**Gallus gallus SFN, 14_3_3 domain-containing protein**

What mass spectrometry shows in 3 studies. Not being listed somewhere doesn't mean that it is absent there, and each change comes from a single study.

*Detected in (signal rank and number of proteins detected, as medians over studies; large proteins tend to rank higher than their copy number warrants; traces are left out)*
• skeletal muscle [no. 520 of 1000 (1 study)]
• bursa of Fabricius (Gallus gallus with Reticuloendotheliosis virus) [no. 2600 of 5600 (1 study)]

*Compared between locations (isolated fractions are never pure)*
• Gallus gallus embryo cells; migrasomes (collagen) vs cell body: 2.7× lower (n=3)
• Gallus gallus embryo cells; migrasomes (trypsin) vs cell body: 2.9× lower (n=2)